**protein disulfide-isomerase (tmx3b) in Danio rerio [Q0IIP9]**

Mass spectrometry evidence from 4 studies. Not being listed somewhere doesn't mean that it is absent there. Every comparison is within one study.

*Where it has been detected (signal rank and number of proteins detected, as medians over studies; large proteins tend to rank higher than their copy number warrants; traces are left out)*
sperm	#2200 of 4700 (1 study)
PAC2 cells	#2900 of 6400 (1 study)
embryo	#3400 of 7700 (1 study)
larva	#4100 of 6000 (1 study)

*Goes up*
day 28 (late stationary phase) vs day 4 (early exponential phase) [zebrafish PAC2 embryonic cell line cultured cells]: 1.7x (n=3)
day 18 (early stationary phase) vs day 7 (mid-exponential phase) [zebrafish PAC2 embryonic cell line cultured cells]: 1.6x (n=3)